BT_3872 (Pseudouridine synthase (EC 5.4.99.-)) in Bacteroides thetaiotaomicron

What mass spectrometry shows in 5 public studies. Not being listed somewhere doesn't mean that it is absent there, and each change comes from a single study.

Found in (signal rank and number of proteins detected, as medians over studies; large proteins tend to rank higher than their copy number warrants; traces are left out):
  cultured cells  no. 230 of 1900 (4 studies, 87 to 260)
  cultured cells (Bacteroides thetaiotaomicron with Agathobacter rectalis)  no. 250 of 2000 (1 study)

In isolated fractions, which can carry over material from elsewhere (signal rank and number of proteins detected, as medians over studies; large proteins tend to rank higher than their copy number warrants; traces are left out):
  cultured cells, membranes  no. 260 of 3200 (1 study)

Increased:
  BT1221 (G6PDH) deletion vs wild type [whole cells of Bacteroides thetaiotaomicron VPI-5482]: 1.9× (n=6)
  rokA (glucokinase) deletion vs wild type [whole cells of Bacteroides thetaiotaomicron VPI-5482]: 1.6× (n=5)

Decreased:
  egg-white protein vs glucose as sole carbon source [Bacteroides thetaiotaomicron VPI-5482 cultures in minimal medium]: 1.9× (n=3)
  mucin vs glucose as sole carbon source [Bacteroides thetaiotaomicron VPI-5482 cultures in minimal medium]: 1.6× (n=3)
  soy protein vs glucose as sole carbon source [Bacteroides thetaiotaomicron VPI-5482 cultures in minimal medium]: 1.6× (n=3)